**LOC100812330 (Alpha-galactosidase) in Glycine max [I1N3A6]**

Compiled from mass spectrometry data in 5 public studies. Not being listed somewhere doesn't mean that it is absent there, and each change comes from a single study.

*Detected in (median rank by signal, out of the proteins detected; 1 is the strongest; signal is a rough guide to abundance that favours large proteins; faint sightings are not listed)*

alternative protein food — #430 of 4300 (1 study)
leaf — #970 of 4500 (2 studies, 810 to 1100)
radicle — #1400 of 3100 (1 study)
root — #2800 of 5500 (1 study)